# MYG1 – MYG1 exonuclease in Sus scrofa

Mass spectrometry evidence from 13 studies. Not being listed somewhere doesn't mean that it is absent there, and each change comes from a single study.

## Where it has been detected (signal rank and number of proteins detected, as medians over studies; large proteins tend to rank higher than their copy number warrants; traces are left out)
* fermented sausage (Sus scrofa with Lactococcus lactis); #450 of 1900 (1 study)
* pituitary gland; #930 of 6400 (1 study)
* pancreatic ductal organoids; #1700 of 8300 (1 study)
* pancreas; #1600 of 6500 (2 studies, 1500 to 1800)
* liver; #1800 of 5600 (1 study)
* heart left ventricle; #1500 of 3500 (1 study)
* kidney; #1800 of 3300 (1 study)
* lung; #2500 of 6100 (1 study)
* longissimus dorsi muscle; #2400 of 5100 (1 study)
* anterior pituitary cells; #2800 of 6400 (1 study)
* cerebral cortex; #2900 of 4600 (1 study)
* lung; #3200 of 4600 (1 study)